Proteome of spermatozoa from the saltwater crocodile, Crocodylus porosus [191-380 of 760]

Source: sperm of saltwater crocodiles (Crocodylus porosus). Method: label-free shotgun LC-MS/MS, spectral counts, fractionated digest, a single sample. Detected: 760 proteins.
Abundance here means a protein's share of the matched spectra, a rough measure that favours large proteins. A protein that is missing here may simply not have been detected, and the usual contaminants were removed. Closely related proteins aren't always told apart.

| Symbol | Description | Matched species | Abundance (ppm) |
| --- | --- | --- | --- |
| ACADVL | Very long-chain specific acyl-CoA dehydrogenase, mitochondrial | Alligator mississippiensis | 1300 |
| SEPT4 | Septin-4 | Alligator mississippiensis | 1300 |
| PPP2R1A | Serine/threonine-protein phosphatase 2A regulatory subunit A alpha isoform | Alligator mississippiensis | 1300 |
| Y1Q_0006191 | Septin | Alligator mississippiensis | 1300 |
| LETMD1 | LETM1 domain-containing protein 1 | Alligator mississippiensis | 1300 |
| CCDC27 | Coiled-coil domain-containing protein 27 | Alligator mississippiensis | 1300 |
| KRT19 | Keratin, type I cytoskeletal 19 | Alligator mississippiensis | 1200 |
| MDH2 | Malate dehydrogenase | Gallus gallus | 1200 |
| Y1Q_0013496 | Dynein heavy chain tail domain-containing protein | Alligator mississippiensis | 1200 |
| CEP95 | Centrosomal protein of | Alligator mississippiensis | 1200 |
| N334_12704 | Outer dense fiber protein 2 | Pelecanus crispus | 1200 |
| N309_03329 | Dynamin-like GTPase OPA1, mitochondrial | Tinamus guttatus | 1200 |
| Y1Q_0002478 | Vacuolar proton pump subunit B | Alligator mississippiensis | 1200 |
| DYNLRB2 | Dynein light chain roadblock | Alligator mississippiensis | 1200 |
| Y1Q_0009745 | Malic enzyme | Alligator mississippiensis | 1200 |
| MCCC1 | Methylcrotonoyl-CoA carboxylase subunit alpha, mitochondrial | Alligator mississippiensis | 1200 |
| Y1Q_0011199 | LRAT domain-containing protein | Alligator mississippiensis | 1200 |
| EFHB | EF-hand domain-containing family member B isoform B | Alligator mississippiensis | 1200 |
| PPP1CA | Serine/threonine-protein phosphatase | Alligator mississippiensis | 1200 |
| LDHB | L-lactate dehydrogenase | Alligator mississippiensis | 1200 |
| AS27_11313 | Exportin-1 | Aptenodytes forsteri | 1200 |
| VCL | Vinculin | Alligator mississippiensis | 1200 |
| MAATS1 | Cilia- and flagella-associated protein 91 | Alligator mississippiensis | 1200 |
| CFAP54 | Cilia- and flagella-associated protein 54 isoform A | Alligator mississippiensis | 1200 |
| Y1Q_0005284 | 2-oxoglutarate dehydrogenase-like, mitochondrial | Alligator mississippiensis | 1200 |
| SPATA6 | Spermatogenesis-associated protein 6 isoform A | Alligator mississippiensis | 1200 |
| OAT | Ornithine aminotransferase, mitochondrial | Alligator mississippiensis | 1200 |
| ARMC3 | Armadillo repeat-containing protein 3 isoform B | Alligator mississippiensis | 1200 |
| PDHA1 | Pyruvate dehydrogenase E1 component subunit alpha | Alligator mississippiensis | 1200 |
| TEPP | Testis, prostate and placenta-expressed protein | Alligator mississippiensis | 1200 |
| NUP54 | 54 kDa nucleoporin | Alligator mississippiensis | 1200 |
| N332_03365 | Tubulin alpha chain | Mesitornis unicolor | 1200 |
| PACRG | Parkin coregulated protein | Alligator mississippiensis | 1200 |
| LACTB2 | Endoribonuclease LACTB2 | Alligator mississippiensis | 1200 |
| N311_10892 | Centrosomal protein of 135 kDa | Apaloderma vittatum | 1200 |
| Y1Q_0018238 | Actin, clone 302-like | Alligator mississippiensis | 1200 |
| VPS13C | Vacuolar protein sorting-associated protein 13C | Alligator mississippiensis | 1000 |
| ZPBP2 | Zona pellucida-binding protein 2 | Alligator mississippiensis | 1000 |
| P4HB | Protein disulfide-isomerase | Alligator mississippiensis | 1000 |
| CCT6A | Inactive C-alpha-formylglycine-generating enzyme 2 | Alligator mississippiensis | 1000 |
| PGAM1 | Phosphoglycerate mutase | Alligator mississippiensis | 1000 |
| ACR | Acrosin | Alligator mississippiensis | 1000 |
| CCDC185 | Coiled-coil domain-containing protein 185 | Alligator mississippiensis | 1000 |
| N312_00800 | 3-ketoacyl-CoA thiolase, mitochondrial | Balearica regulorum | 1000 |
| N309_10093 | Catalase | Tinamus guttatus | 1000 |
| TAF4B | Transcription initiation factor TFIID subunit 4B | Alligator mississippiensis | 1000 |
| HADH | Hydroxyacyl-coenzyme A dehydrogenase, mitochondrial | Alligator mississippiensis | 1000 |
| N309_15326 | Tektin | Tinamus guttatus | 1000 |
| CCT2 | T-complex protein 1 subunit beta | Alligator mississippiensis | 1000 |
| AAES_143698 | Adenosylhomocysteinase | Amazona aestiva | 1000 |
| AAES_10951 | F-actin-capping protein subunit beta | Amazona aestiva | 1000 |
| N301_15522 | Proteasome subunit beta | Charadrius vociferus | 1000 |
| GAS8 | Dynein regulatory complex subunit 4 | Alligator mississippiensis | 1000 |
| CCDC65L | Dynein regulatory complex subunit 2 | Alligator mississippiensis | 1000 |
| NPEPL1 | Aminopeptidase NPEPL1 | Alligator mississippiensis | 1000 |
| GOT1 | Aspartate aminotransferase | Alligator mississippiensis | 1000 |
| ERP44 | Endoplasmic reticulum resident protein 44 | Alligator mississippiensis | 1000 |
| AAES_16781 | 26S proteasome non-ATPase regulatory subunit 3 | Amazona aestiva | 1000 |
| Y1Q_0008489 | Acetyl-coenzyme A synthetase | Alligator mississippiensis | 1000 |
| Y956_12468 | Alpha-1,4 glucan phosphorylase | Nipponia nippon | 1000 |
| TSNAXIP1-1 | Translin-associated factor X-interacting protein 1 isoform A | Alligator mississippiensis | 1000 |
| CENPU | Long-chain-fatty-acid--CoA ligase | Alligator mississippiensis | 1000 |
| RPS8 | 40S ribosomal protein S8 | Alligator mississippiensis | 1000 |
| ETFDH | Electron transfer flavoprotein-ubiquinone oxidoreductase | Alligator mississippiensis | 1000 |
| DNAI2 | Dynein intermediate chain 2, axonemal | Alligator mississippiensis | 1000 |
| ACOT4 | Acyl-coenzyme A thioesterase 1 | Alligator mississippiensis | 910 |
| Y1Q_0017137 | Importin-4-like | Alligator mississippiensis | 910 |
| RPS16 | Small ribosomal subunit protein uS9 | Alligator mississippiensis | 910 |
| NAPA | Alpha-soluble NSF attachment protein | Alligator mississippiensis | 910 |
| KCNAB2 | Voltage-gated potassium channel subunit beta-2 | Meleagris gallopavo | 910 |
| HBA | Alpha-globin A subunit | Crocodylus porosus | 910 |
| CPZ | Carboxypeptidase Z | Alligator mississippiensis | 910 |
| DLD | Dihydrolipoyl dehydrogenase | Alligator mississippiensis | 910 |
| Y1Q_0009285 | DUF4795 domain-containing protein | Alligator mississippiensis | 910 |
| CFAP44 | Cilia- and flagella-associated protein 44 | Alligator mississippiensis | 910 |
| MAN2B1 | Alpha-mannosidase | Alligator mississippiensis | 910 |
| Y1Q_0023372 | Mitochondrial-processing peptidase subunit beta | Alligator mississippiensis | 910 |
| PSMA5 | Proteasome subunit alpha type | Alligator mississippiensis | 910 |
| TNPO3 | Transportin-3 | Alligator mississippiensis | 910 |
| SPAG17 | Sperm-associated antigen 17 isoform A | Alligator mississippiensis | 910 |
| CYB5D1 | Cytochrome b5 domain-containing protein 1 | Alligator mississippiensis | 910 |
| N310_04689 | Cullin-4A | Acanthisitta chloris | 910 |
| CFAP46 | Cilia- and flagella-associated protein 46 isoform C | Alligator mississippiensis | 910 |
| WDR64 | WD repeat-containing protein 64 | Alligator mississippiensis | 910 |
| TBC1D21 | TBC1 domain family member 21 isoform B | Alligator mississippiensis | 910 |
| Y1Q_0016059 | Fructose-bisphosphate aldolase | Alligator mississippiensis | 910 |
| TIMM44 | Mitochondrial import inner membrane translocase subunit TIM44 | Alligator mississippiensis | 910 |
| PITRM1 | Presequence protease, mitochondrial | Alligator mississippiensis | 910 |
| CEP57 | Centrosomal protein of isoform B | Alligator mississippiensis | 910 |
| OSBPL5 | Oxysterol-binding protein | Alligator mississippiensis | 910 |
| CCDC81 | Coiled-coil domain-containing protein 81 | Alligator mississippiensis | 910 |
| ATIC | Bifunctional purine biosynthesis protein ATIC | Alligator mississippiensis | 910 |
| NRD1 | Nardilysin | Alligator mississippiensis | 910 |
| Y1Q_0022437 | Serine/threonine-protein phosphatase with EF-hands | Alligator mississippiensis | 910 |
| PNP | Purine nucleoside phosphorylase | Alligator mississippiensis | 910 |
| Y1Q_0018094 | Uncharacterized protein | Alligator mississippiensis | 910 |
| PDCD5 | Programmed cell death protein 5 | Alligator mississippiensis | 910 |
| NME7 | Nucleoside diphosphate kinase homolog 7 | Alligator mississippiensis | 910 |
| Y1Q_0017489 | Golgin subfamily A member 6-like protein 22 | Alligator mississippiensis | 910 |
| MNS1 | Meiosis-specific nuclear structural protein 1 | Alligator mississippiensis | 910 |
| N325_12295 | Nuclear pore complex protein Nup93 | Colius striatus | 910 |
| AAES_133092 | Cullin-associated NEDD8-dissociated protein 1 isoform X1 | Amazona aestiva | 910 |
| ADSS | Adenylosuccinate synthetase isozyme 2 | Alligator mississippiensis | 910 |
| Y1Q_0019909 | Serine hydroxymethyltransferase | Alligator mississippiensis | 910 |
| N309_02191 | Sorting and assembly machinery component 50 | Tinamus guttatus | 910 |
| RAB2A | Ras-related protein Rab-2A | Alligator mississippiensis | 910 |
| Y1Q_0006611 | RNA helicase | Alligator mississippiensis | 910 |
| Y1Q_0004136 | Inositol hexakisphosphate and diphosphoinositol-pentakisphosphate kinase | Alligator mississippiensis | 910 |
| STOML2 | Stomatin-like protein 2, mitochondrial | Alligator mississippiensis | 910 |
| N303_08299 | Protein disulfide-isomerase | Cuculus canorus | 910 |
| PSMA3 | Proteasome subunit alpha type | Alligator mississippiensis | 910 |
| EFHC1 | EF-hand domain-containing protein 1 isoform B | Alligator mississippiensis | 910 |
| TBCD | Tubulin-specific chaperone D | Alligator mississippiensis | 910 |
| Y1Q_0021795 | Uncharacterized protein | Alligator mississippiensis | 910 |
| PSMA6 | Proteasome subunit alpha type | Alligator mississippiensis | 910 |
| PPP1R7 | Protein phosphatase 1 regulatory subunit 7 | Alligator mississippiensis | 910 |
| AAES_10205 | DNA-(apurinic or apyrimidinic site) lyase | Amazona aestiva | 910 |
| N324_03034 | ATP synthase subunit alpha | Chlamydotis macqueenii | 910 |
| AAES_125915 | Tubulin beta chain | Amazona aestiva | 780 |
| CCDC159 | Coiled-coil domain-containing protein 159 isoform B | Alligator mississippiensis | 780 |
| Y1Q_0013563 | AAA+ ATPase domain-containing protein | Alligator mississippiensis | 780 |
| CAMK4 | Calcium/calmodulin-dependent protein kinase type IV | Alligator mississippiensis | 780 |
| SPINK2-1 | Serine protease inhibitor Kazal-type 2 isoform A | Alligator mississippiensis | 780 |
| AAES_123080 | Ras-related protein Rab-4 | Amazona aestiva | 780 |
| DRC7 | Dynein regulatory complex subunit 7 isoform A | Alligator mississippiensis | 780 |
| CARS2 | Probable cysteine--tRNA ligase, mitochondrial | Alligator mississippiensis | 780 |
| PSMB5 | Proteasome subunit beta type-5 | Alligator mississippiensis | 780 |
| DRC1 | Dynein regulatory complex protein 1 | Alligator mississippiensis | 780 |
| IPO5 | Importin-5 | Alligator mississippiensis | 780 |
| AAES_50766 | Glucosamine-6-phosphate isomerase | Amazona aestiva | 780 |
| SLC26A8 | Testis anion transporter 1 | Alligator mississippiensis | 780 |
| SEPT12 | Septin-12 | Alligator mississippiensis | 780 |
| ARL6IP1 | Small ribosomal subunit protein uS8 | Alligator mississippiensis | 780 |
| PDPR | Pyruvate dehydrogenase phosphatase regulatory subunit, mitochondrial | Alligator mississippiensis | 780 |
| CHDH | Choline dehydrogenase, mitochondrial isoform A | Alligator mississippiensis | 780 |
| PSMB4 | Proteasome subunit beta | Alligator mississippiensis | 780 |
| RTN4L | Reticulon-4 | Alligator mississippiensis | 780 |
| Y1Q_0012321 | Protein MENT | Alligator mississippiensis | 780 |
| PSMB1 | Proteasome subunit beta | Alligator mississippiensis | 780 |
| COX6A1 | Cytochrome c oxidase subunit | Alligator mississippiensis | 780 |
| N309_10078 | Tubulin beta chain | Tinamus guttatus | 780 |
| Y1Q_0005046 | Uncharacterized protein | Alligator mississippiensis | 780 |
| Y1Q_0017503 | Proteasome subunit alpha type-2 | Alligator mississippiensis | 780 |
| SPAG6 | Sperm-associated antigen 6 | Alligator mississippiensis | 780 |
| SLC16A5 | Monocarboxylate transporter 6 isoform B | Alligator mississippiensis | 780 |
| TUBA8B | Tubulin alpha chain | Gallus gallus | 780 |
| U3JJA3 |  |  | 780 |
| GK | glycerol kinase | Alligator mississippiensis | 780 |
| NSF | Vesicle-fusing ATPase | Alligator mississippiensis | 780 |
| Y1Q_0003548 | Lymphocyte expansion molecule | Alligator mississippiensis | 780 |
| NT5C1B-1 | Cytosolic 5'-nucleotidase 1B isoform B | Alligator mississippiensis | 780 |
| METAP1D | Methionine aminopeptidase | Alligator mississippiensis | 780 |
| IDH1 | Isocitrate dehydrogenase [NADP] | Alligator mississippiensis | 780 |
| ETHE1 | Persulfide dioxygenase ETHE1, mitochondrial | Alligator mississippiensis | 780 |
| SDHB | Succinate dehydrogenase [ubiquinone] iron-sulfur subunit, mitochondrial | Alligator mississippiensis | 780 |
| ANKEF1 | Ankyrin repeat and EF-hand domain-containing protein 1 | Alligator mississippiensis | 780 |
| Y1Q_0000671 | Cilia-and flagella-associated protein 77 | Alligator mississippiensis | 780 |
| SDCCAG3L | Endosome-associated-trafficking regulator 1 | Alligator mississippiensis | 780 |
| Y1Q_0009210 | Actin, alpha skeletal muscle | Alligator mississippiensis | 780 |
| CFAP53 | Cilia- and flagella-associated protein 53 | Alligator mississippiensis | 780 |
| CFAP74 | Cilia- and flagella-associated protein 74 | Alligator mississippiensis | 780 |
| SFXN5 | Sidoreflexin | Alligator mississippiensis | 780 |
| Y1Q_0021210 | ATP-binding cassette sub-family C member 5 | Alligator mississippiensis | 780 |
| GLDC | Glycine cleavage system P protein | Alligator mississippiensis | 780 |
| N305_01839 | RNA helicase | Manacus vitellinus | 780 |
| N337_06670 | Quinone oxidoreductase | Phoenicopterus ruber | 780 |
| Y1Q_0017839 | Riboflavin transporter | Alligator mississippiensis | 780 |
| TSSK6 | Testis-specific serine/threonine-protein kinase 6 | Alligator mississippiensis | 780 |
| WDR78 | Dynein axonemal intermediate chain 4 | Alligator mississippiensis | 780 |
| ATPAF2 | ATP synthase mitochondrial F1 complex assembly factor 2 | Alligator mississippiensis | 780 |
| RAPSN | 43 kDa receptor-associated protein of the synapse | Taeniopygia guttata | 780 |
| SPATC1L-1 | Speriolin-like protein isoform A | Alligator mississippiensis | 780 |
| SPG7 | 60S ribosomal protein L13 | Alligator mississippiensis | 780 |
| ACSL3 | long-chain-fatty-acid--CoA ligase | Alligator mississippiensis | 780 |
| AXDND1 | Axonemal dynein light chain domain-containing protein 1 isoform A | Alligator mississippiensis | 780 |
| RPS5 | Small ribosomal subunit protein uS7 | Alligator mississippiensis | 780 |
| BCKDHA | 2-oxoisovalerate dehydrogenase subunit alpha | Alligator mississippiensis | 780 |
| AASS | Alpha-aminoadipic semialdehyde synthase, mitochondrial | Alligator mississippiensis | 780 |
| MCCC2 | Methylcrotonoyl-CoA carboxylase beta chain, mitochondrial | Alligator mississippiensis | 780 |
| ACTR1A | Alpha-centractin | Alligator mississippiensis | 780 |
| IQCA1 | IQ and AAA domain-containing protein 1 isoform C | Alligator mississippiensis | 780 |
| ALDH1L2 | 10-formyltetrahydrofolate dehydrogenase | Alligator mississippiensis | 780 |
| LOC115490530 | Tubulin alpha chain | Taeniopygia guttata | 650 |
| MTX2 | Metaxin-2 | Alligator mississippiensis | 650 |
| ECH1 | Delta(3,5)-Delta(2,4)-dienoyl-CoA isomerase, mitochondrial | Alligator mississippiensis | 650 |
| COX5A | Cytochrome c oxidase subunit 5A, mitochondrial | Ficedula albicollis | 650 |
| POC5-1 | Centrosomal protein POC5 | Alligator mississippiensis | 650 |
| RPS4X | 40S ribosomal protein S4 | Alligator mississippiensis | 650 |
| FAM221B | Protein FAM221B isoform A | Alligator mississippiensis | 650 |
| GEMIN4 | Gem-associated protein 4 | Alligator mississippiensis | 650 |